**FGF1 – Fibroblast growth factor 1 in Sus scrofa [ENSSSCP00000019575]**

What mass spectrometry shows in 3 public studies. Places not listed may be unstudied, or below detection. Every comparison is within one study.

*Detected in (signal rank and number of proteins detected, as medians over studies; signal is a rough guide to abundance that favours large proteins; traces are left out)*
caudate nucleus	rank 1400 of 5100 (1 study)
cerebral cortex	rank 1500 of 4600 (1 study)
right atrium	rank 2000 of 5200 (1 study)
left atrium	rank 2200 of 5200 (1 study)
right ventricle	rank 2200 of 5000 (1 study)
heart left ventricle	rank 2000 of 3500 (1 study)
left ventricle	rank 2500 of 5000 (1 study)